**TRAP1, TNF receptor associated protein 1 in Canis lupus**

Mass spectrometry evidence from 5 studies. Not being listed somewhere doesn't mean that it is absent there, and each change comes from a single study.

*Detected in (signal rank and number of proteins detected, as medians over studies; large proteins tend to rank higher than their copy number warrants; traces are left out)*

endothelial colony-forming cells  #34 of 7200 (1 study)
mammary tumor  #550 of 2000 (1 study)
SI-6 cells (Canis lupus familiaris with Influenza A virus)  #650 of 1300 (1 study)
MDCK cells (Canis lupus familiaris with Influenza A virus)  #670 of 1300 (1 study)

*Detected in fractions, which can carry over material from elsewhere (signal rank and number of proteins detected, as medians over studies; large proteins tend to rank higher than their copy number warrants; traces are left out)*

jejunum, mucus  #130 of 3500 (1 study)
ileum, mucus  #140 of 3100 (1 study)
dog uterine stromal cells, extracellular vesicles  #140 of 2200 (1 study)
distal colon, mucus  #180 of 3600 (1 study)
duodenum, mucus  #180 of 3300 (1 study)
proximal colon, mucus  #180 of 3200 (1 study)
cecum, mucus  #270 of 2700 (1 study)